THAP9 – DNA transposase THAP9 in Homo sapiens

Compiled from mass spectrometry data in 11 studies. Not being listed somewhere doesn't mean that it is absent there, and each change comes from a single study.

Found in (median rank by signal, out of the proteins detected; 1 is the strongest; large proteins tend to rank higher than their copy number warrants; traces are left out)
• D283 Med cells | #4400 of 9600 (1 study)
• NCI-H660 cells | #5800 of 9500 (1 study)
• induced pluripotent stem cells | #5600 of 8600 (2 studies, 5300 to 5800)

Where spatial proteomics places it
• nucleus | NCI-H1975 cells, NCI-H727 cells

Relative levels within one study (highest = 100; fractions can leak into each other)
• RPMI-8402 cells 100, P30-OHKUBO cells 66, TANOUE cells 64, KARPAS-45 cells 61, down to TALL-104 cells 25

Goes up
• day 4 vs day 0 of neuronal differentiation [H9 human embryonic stem cells differentiating into induced neurons by NGN2 induction]: 1.4× (n=2)
• day 6 vs day 0 of neuronal differentiation [H9 human embryonic stem cells differentiating into induced neurons by NGN2 induction]: 1.5× (n=2)
• day 10 vs day 0 of neuronal differentiation [H9 human embryonic stem cells differentiating into induced neurons by NGN2 induction]: 1.3× (n=2)
• iPSC 201B7 vs parental dermal fibroblasts [human induced pluripotent stem cells 201B7 vs human dermal fibroblasts HDF1388 in culture]: quantified only in iPSC (n=3)
• day 60 vs day 5 of maturation, cTnC D65A mutant [human iPSC-derived cardiomyocytes]: quantified only in D65A day 60 flat (n=3)
• large cell neuroendocrine carcinoma vs adenocarcinoma [early-stage non-small cell lung cancer tumours]: 1.5× (n=10)

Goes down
• gefitinib (48 h) vs untreated, both with control siRNA [human A431 epidermoid carcinoma cells]: 1.3× (n=3)
• day 7 of neuronal differentiation vs undifferentiated iPSCs [human KOLF2.1J iPSCs differentiated into neurons in culture]: 2.2× (n=5)
• day 10 of neuronal differentiation vs undifferentiated iPSCs [human KOLF2.1J iPSCs differentiated into neurons in culture]: 4.2× (n=5)